ftsZ2 Cell division protein FtsZ 2 in Pyrococcus furiosus

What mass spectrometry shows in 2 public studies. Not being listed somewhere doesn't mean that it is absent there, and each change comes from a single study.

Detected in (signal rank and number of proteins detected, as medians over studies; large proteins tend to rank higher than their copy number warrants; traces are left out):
  cultured cells | #470 of 720 (1 study)

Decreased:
  Pyrococcus furiosus DSM 3638 cells; severe heat shock (1 h) vs control: 36× (n=2)
  Pyrococcus furiosus DSM 3638 cells; severe heat shock (2 h) vs control: 23× (n=2)
  Pyrococcus furiosus DSM 3638 cells; severe heat shock (3 h) vs control: 5.1× (n=2)